**SCO6286 (Regulatory protein) in Streptomyces coelicolor**

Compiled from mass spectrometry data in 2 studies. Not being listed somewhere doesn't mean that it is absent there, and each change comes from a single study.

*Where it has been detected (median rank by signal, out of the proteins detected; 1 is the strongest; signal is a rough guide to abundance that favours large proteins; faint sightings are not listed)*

• cultured cells | #1300 of 1900 (1 study)

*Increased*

• Streptomyces coelicolor colonies grown on SFM agar | strain 2H1A vs wild type | quantified only in 2H1A (n=3)
• Streptomyces coelicolor colonies grown on SFM agar | strain 2H1I vs wild type | quantified only in 2H1I (n=3)
• Streptomyces coelicolor colonies grown on SFM agar | strain 8H1B vs wild type | quantified only in 8H1B (n=3)
• Streptomyces coelicolor colonies grown on SFM agar | strain 9H1A vs wild type | quantified only in 9H1A (n=3)
• Streptomyces coelicolor colonies grown on SFM agar | strain 9H1B vs wild type | quantified only in 9H1B (n=3)